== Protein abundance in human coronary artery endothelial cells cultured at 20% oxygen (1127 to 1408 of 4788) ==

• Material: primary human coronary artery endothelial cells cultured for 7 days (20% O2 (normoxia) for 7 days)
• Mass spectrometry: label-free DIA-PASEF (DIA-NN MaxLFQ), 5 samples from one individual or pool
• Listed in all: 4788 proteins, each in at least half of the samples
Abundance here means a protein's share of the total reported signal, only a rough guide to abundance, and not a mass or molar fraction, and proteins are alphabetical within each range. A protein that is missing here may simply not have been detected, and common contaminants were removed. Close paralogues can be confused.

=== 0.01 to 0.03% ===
• ABCF2, ATP-binding cassette sub-family F member 2
• ABI1, Abl interactor 1
• ACAD9, Complex I assembly factor ACAD9, mitochondrial
• ACOT13, Acyl-coenzyme A thioesterase 13
• ACP1, Low molecular weight phosphotyrosine protein phosphatase
• ACSL3, Fatty acid CoA ligase Acsl3
• ADD1, Alpha-adducin
• ADSL, Adenylosuccinate lyase
• ALDH6A1, Methylmalonate-semialdehyde/malonate-semialdehyde dehydrogenase [acylating], mitochondrial
• ANKRD30B, Ankyrin repeat domain-containing protein 30B
• AP1M1, AP-1 complex subunit mu-1
• AP3B1, AP-3 complex subunit beta-1
• APEH, Acylamino-acid-releasing enzyme
• ARHGAP1, Rho GTPase-activating protein 1
• ARHGAP35, Rho GTPase-activating protein 35
• ARHGEF1, Rho guanine nucleotide exchange factor 1
• ARL1, ADP-ribosylation factor-like protein 1
• ARL8B, ADP-ribosylation factor-like protein 8B
• ARRB1, Beta-arrestin-1
• ARSA, Arylsulfatase A
• ATAD3C/ATAD3B/ATAD3A, ATPase family AAA domain-containing protein 3C
• ATP6V1B2, V-type proton ATPase subunit B, brain isoform
• ATXN2L, Ataxin-2-like protein
• BCLAF1, Bcl-2-associated transcription factor 1
• BLVRB, Flavin reductase (NADPH)
• BPNT1, 3'(2'),5'-bisphosphate nucleotidase 1
• BZW2, eIF5-mimic protein 1
• CACYBP, Calcyclin-binding protein
• CAPG, Macrophage-capping protein
• CASP3, Caspase-3
• CASP6, Caspase-6
• CAT, Catalase
• CBX3, Chromobox protein homolog 3
• CCDC124, Coiled-coil domain-containing protein 124
• CCDC47, PAT complex subunit CCDC47
• CD55, Complement decay-accelerating factor
• CD81, CD81 antigen
• CDC5L, Cell division cycle 5-like protein
• CDH13, Cadherin-13
• CELF1, CUGBP Elav-like family member 1
• CFL2, Cofilin-2
• CHERP, Calcium homeostasis endoplasmic reticulum protein
• CHMP1A, Charged multivesicular body protein 1a
• CHMP2A, Charged multivesicular body protein 2a
• CIRBP, Cold-inducible RNA-binding protein
• COA3, Cytochrome c oxidase assembly factor 3 homolog, mitochondrial
• COLGALT1, Procollagen galactosyltransferase 1
• COPS3, COP9 signalosome complex subunit 3
• CPT1A, Carnitine O-palmitoyltransferase 1, liver isoform
• CRK, Adapter molecule crk
• CRKL, Crk-like protein
• CSNK2A1, Casein kinase II subunit alpha
• CTPS1, CTP synthase 1
• CYC1, Cytochrome c1, heme protein, mitochondrial
• DCTN3, Dynactin subunit 3
• DCTN6, Dynactin subunit 6
• DDAH2, Putative hydrolase DDAH2
• DDX3Y, ATP-dependent RNA helicase DDX3Y
• DENR, Density-regulated protein
• DNAJB11, DnaJ homolog subfamily B member 11
• DNAJC3, DnaJ homolog subfamily C member 3
• DOCK6, Dedicator of cytokinesis protein 6
• DTYMK, Thymidylate kinase
• DYNC1LI2, Cytoplasmic dynein 1 light intermediate chain 2
• EEA1, Early endosome antigen 1
• EFTUD2, 116 kDa U5 small nuclear ribonucleoprotein component
• EIF1, Eukaryotic translation initiation factor 1
• EIF1B/EIF1, Eukaryotic translation initiation factor 1b
• EIF2A, Eukaryotic translation initiation factor 2A
• EIF3L, Eukaryotic translation initiation factor 3 subunit L
• EIF3M, Eukaryotic translation initiation factor 3 subunit M
• EMC1, ER membrane protein complex subunit 1
• ENAH, Protein enabled homolog
• EPHX1, Epoxide hydrolase 1
• ERG, Transcriptional regulator ERG
• ERH, Enhancer of rudimentary homolog
• ESAM, Endothelial cell-selective adhesion molecule
• FAM107B, Protein FAM107B
• FAM162A, Protein FAM162A
• FBLL1/FBL, RNA 2'-O-methyltransferase FBLL1
• FHL1, Four and a half LIM domains protein 1
• FLII, Protein flightless-1 homolog
• GALK1, Galactokinase
• GALNT2, Polypeptide N-acetylgalactosaminyltransferase 2
• GATD3, Glutamine amidotransferase-like class 1 domain-containing protein 3, mitochondrial
• GBA1, Lysosomal acid glucosylceramidase
• GCC2, GRIP and coiled-coil domain-containing protein 2
• GCLM, Glutamate--cysteine ligase regulatory subunit
• GDI1, Rab GDP dissociation inhibitor alpha
• GET3, ATPase GET3
• GMPPB, Mannose-1-phosphate guanylyltransferase catalytic subunit beta
• GNAI3, Guanine nucleotide-binding protein G(i) subunit alpha-3
• GNB3, Guanine nucleotide-binding protein G(I)/G(S)/G(T) subunit beta-3
• GNPNAT1, Glucosamine 6-phosphate N-acetyltransferase
• GPX4, Phospholipid hydroperoxide glutathione peroxidase GPX4
• GRB2, Growth factor receptor-bound protein 2
• GSS, Glutathione synthetase
• GSTK1, Glutathione S-transferase kappa 1
• H1-0, Histone H1.0
• H1-10, Histone H1.10
• HADH, Hydroxyacyl-coenzyme A dehydrogenase, mitochondrial
• HCLS1, Hematopoietic lineage cell-specific protein
• HEBP1, Heme-binding protein 1
• HEBP2, Heme-binding protein 2
• HEXA, Beta-hexosaminidase subunit alpha
• HGS, Hepatocyte growth factor-regulated tyrosine kinase substrate
• HLA-C, HLA class I histocompatibility antigen, C alpha chain
• HMGB2, High mobility group protein B2
• HMOX2, Heme oxygenase 2
• INF2, Inverted formin-2
• IPO4, Importin-4
• IPO9, Importin-9
• ITPA, Inosine triphosphate pyrophosphatase
• JPT2, Jupiter microtubule associated homolog 2
• JUP, Junction plakoglobin
• KLC1, Kinesin light chain 1
• KPNA3, Importin subunit alpha-4
• KPNA4, Importin subunit alpha-3
• LAMA4, Laminin subunit alpha-4
• LAMTOR1, Ragulator complex protein LAMTOR1
• LETM1, Mitochondrial proton/calcium exchanger protein
• LGMN, Legumain
• LIMS1, LIM and senescent cell antigen-like-containing domain protein 1
• LONP1, Lon protease homolog, mitochondrial
• LPCAT2, Lysophosphatidylcholine acyltransferase 2
• LRRC40, Leucine-rich repeat-containing protein 40
• LRRC47, Leucine-rich repeat-containing protein 47
• LSM5, U6 snRNA-associated Sm-like protein LSm5
• LSM6, U6 snRNA-associated Sm-like protein LSm6
• LSM8, U6 snRNA-associated Sm-like protein LSm8
• LSS, Lanosterol synthase
• LUC7L2, Putative RNA-binding protein Luc7-like 2
• MAN2A1, Alpha-mannosidase 2
• MAP1S, Microtubule-associated protein 1S
• MAP3K3, Mitogen-activated protein kinase kinase kinase 3
• MARCKS, Myristoylated alanine-rich C-kinase substrate
• MBOAT7, Membrane-bound acylglycerophosphatidylinositol O-acyltransferase MBOAT7
• ME2, NAD-dependent malic enzyme, mitochondrial
• MICAL2, [F-actin]-monooxygenase MICAL2
• MPDU1, Mannose-P-dolichol utilization defect 1 protein
• MPST, 3-mercaptopyruvate sulfurtransferase
• MRPL1, Large ribosomal subunit protein uL1m
• MTHFD1L, Monofunctional C1-tetrahydrofolate synthase, mitochondrial
• MYH10, Myosin-10
• MYO6, Unconventional myosin-VI
• NAA15, N-alpha-acetyltransferase 15, NatA auxiliary subunit
• NAA16/NAA15, N-alpha-acetyltransferase 16, NatA auxiliary subunit
• NCK1, SH2/SH3 adapter protein NCK1
• NCKAP1, Nck-associated protein 1
• NCLN, BOS complex subunit NCLN
• NCSTN, Nicastrin
• NDUFA10, NADH dehydrogenase [ubiquinone] 1 alpha subcomplex subunit 10, mitochondrial
• NDUFA9, NADH dehydrogenase [ubiquinone] 1 alpha subcomplex subunit 9, mitochondrial
• NDUFB4, NADH dehydrogenase [ubiquinone] 1 beta subcomplex subunit 4
• NDUFB9, NADH dehydrogenase [ubiquinone] 1 beta subcomplex subunit 9
• NDUFS1, NADH-ubiquinone oxidoreductase 75 kDa subunit, mitochondrial
• NDUFS3, NADH dehydrogenase [ubiquinone] iron-sulfur protein 3, mitochondrial
• NDUFS5, NADH dehydrogenase [ubiquinone] iron-sulfur protein 5
• NDUFS8, NADH dehydrogenase [ubiquinone] iron-sulfur protein 8, mitochondrial
• NDUFV1, NADH dehydrogenase [ubiquinone] flavoprotein 1, mitochondrial
• NDUFV2, NADH dehydrogenase [ubiquinone] flavoprotein 2, mitochondrial
• NECAP2, Adaptin ear-binding coat-associated protein 2
• NHP2, H/ACA ribonucleoprotein complex subunit 2
• NIPSNAP1, Protein NipSnap homolog 1
• NMT1, Glycylpeptide N-tetradecanoyltransferase 1
• NNT, NAD(P) transhydrogenase, mitochondrial
• NOS3, Nitric oxide synthase 3
• NOVA2, RNA-binding protein Nova-2
• NPM3, Nucleoplasmin-3
• NRP1, Neuropilin-1
• NSDHL, Sterol-4-alpha-carboxylate 3-dehydrogenase, decarboxylating
• NUCB2, Nucleobindin-2
• NUDCD1, NudC domain-containing protein 1
• NUP155, Nuclear pore complex protein Nup155
• OCIAD1, OCIA domain-containing protein 1
• OCIAD2, OCIA domain-containing protein 2
• OGA, Protein O-GlcNAcase
• OSTF1, Osteoclast-stimulating factor 1
• P3H3, Prolyl 3-hydroxylase 3
• P4HA2, Prolyl 4-hydroxylase subunit alpha-2
• PABPN1, Polyadenylate-binding protein 2
• PALMD, Palmdelphin
• PAPSS1, Bifunctional 3'-phosphoadenosine 5'-phosphosulfate synthase 1
• PARVA, Alpha-parvin
• PAWR, PRKC apoptosis WT1 regulator protein
• PCNP, PEST proteolytic signal-containing nuclear protein
• PCYOX1, Prenylcysteine oxidase 1
• PDCD4, Programmed cell death protein 4
• PDHA1, Pyruvate dehydrogenase E1 component subunit alpha, somatic form, mitochondrial
• PDIA5, Protein disulfide-isomerase A5
• PEA15, Astrocytic phosphoprotein PEA-15
• PFKM, ATP-dependent 6-phosphofructokinase, muscle type
• PGM2, Phosphopentomutase
• PGRMC2, Membrane-associated progesterone receptor component 2
• PHF5A, PHD finger-like domain-containing protein 5A
• PLCG1, 1-phosphatidylinositol 4,5-bisphosphate phosphodiesterase gamma-1
• PLOD3, Multifunctional procollagen lysine hydroxylase and glycosyltransferase LH3
• PON2, Serum paraoxonase/arylesterase 2
• PPA2, Inorganic pyrophosphatase 2, mitochondrial
• PPM1G, Protein phosphatase 1G
• PPP1CA, Serine/threonine-protein phosphatase PP1-alpha catalytic subunit
• PPP1R14B, Protein phosphatase 1 regulatory subunit 14B
• PPP2R2A, Serine/threonine-protein phosphatase 2A 55 kDa regulatory subunit B alpha isoform
• PPP3CA, Protein phosphatase 3 catalytic subunit alpha
• PRPS2/PRPS1, Ribose-phosphate pyrophosphokinase 2
• PRSS23, Serine protease 23
• PSMD5, 26S proteasome non-ATPase regulatory subunit 5
• PSME3, Proteasome activator complex subunit 3
• QARS1, Glutamine--tRNA ligase
• RAB11B, Ras-related protein Rab-11B
• RAP1GDS1, Rap1 GTPase-GDP dissociation stimulator 1
• RAP2A/RAP2B/RAP2C, Ras-related protein Rap-2a
• RBBP7, Histone-binding protein RBBP7
• RBM25, RNA-binding protein 25
• RBM3, RNA-binding protein 3
• RCC2, Protein RCC2
• RCN2, Reticulocalbin-2
• RCN3, Reticulocalbin-3
• RDH11, Retinol dehydrogenase 11
• RER1, Protein RER1
• RRAS, Ras-related protein R-Ras
• SAE1, SUMO-activating enzyme subunit 1
• SCARB2, Lysosome membrane protein 2
• SCRN1, Secernin-1
• SEC61B, Protein transport protein Sec61 subunit beta
• SEPTIN11, Septin-11
• SFXN1, Sideroflexin-1
• SGTA, Small glutamine-rich tetratricopeptide repeat-containing protein alpha
• SH3GLB1, Endophilin-B1
• SH3PXD2B, SH3 and PX domain-containing protein 2B
• SKIC3, Superkiller complex protein 3
• SLC3A2, Amino acid transporter heavy chain SLC3A2
• SLIRP, SRA stem-loop-interacting RNA-binding protein, mitochondrial
• SNAP23, Synaptosomal-associated protein 23
• SNRNP200, U5 small nuclear ribonucleoprotein 200 kDa helicase
• SNRPA, U1 small nuclear ribonucleoprotein A
• SNTB2, Beta-2-syntrophin
• SNX12, Sorting nexin-12
• SON, Protein SON
• SPCS3, Signal peptidase complex subunit 3
• SQSTM1, Sequestosome-1
• SRP68, Signal recognition particle subunit SRP68
• SRPRB, Signal recognition particle receptor subunit beta
• SRRT, Serrate RNA effector molecule homolog
• SRSF10, Serine/arginine-rich splicing factor 10
• SRSF5, Serine/arginine-rich splicing factor 5
• STRBP, Spermatid perinuclear RNA-binding protein
• STX12, Syntaxin-12
• SUCLA2, Succinate--CoA ligase [ADP-forming] subunit beta, mitochondrial
• SUMO1, Small ubiquitin-related modifier 1
• TBCB, Tubulin-folding cofactor B
• TCERG1, Transcription elongation regulator 1
• TFG, Protein TFG
• TGFB1I1, Transforming growth factor beta-1-induced transcript 1 protein
• TIGAR, Fructose-2,6-bisphosphatase TIGAR
• TINAGL1, Tubulointerstitial nephritis antigen-like
• TIPRL, TIP41-like protein
• TM9SF2, Transmembrane 9 superfamily member 2
• TM9SF3, Transmembrane 9 superfamily member 3
• TMED7, Transmembrane emp24 domain-containing protein 7
• TMOD3, Tropomodulin-3
• TMX1, Thioredoxin-related transmembrane protein 1
• TOM1, Target of Myb1 membrane trafficking protein
• TOMM22, Mitochondrial import receptor subunit TOM22 homolog
• TOMM70, Mitochondrial import receptor subunit TOM70
• TOP1, DNA topoisomerase 1
• TOR1AIP1, Torsin-1A-interacting protein 1
• TPR, Nucleoprotein TPR
• TTC1, Tetratricopeptide repeat protein 1
• TUBB8, Tubulin beta-8 chain
• UBA3, NEDD8-activating enzyme E1 catalytic subunit
• UBE2E1, Ubiquitin-conjugating enzyme E2 E1
• UBL5, Ubiquitin-like protein 5
• UBXN1, UBX domain-containing protein 1
• UGDH, UDP-glucose 6-dehydrogenase
• UNC45A, Protein unc-45 homolog A
• UQCRC2, Cytochrome b-c1 complex subunit 2, mitochondrial
• UQCRFS1, Cytochrome b-c1 complex subunit Rieske, mitochondrial
• USO1, General vesicular transport factor p115
• VAMP2/VAMP3, Vesicle-associated membrane protein 2
• VCAN, Versican core protein
• ZMPSTE24, CAAX prenyl protease 1 homolog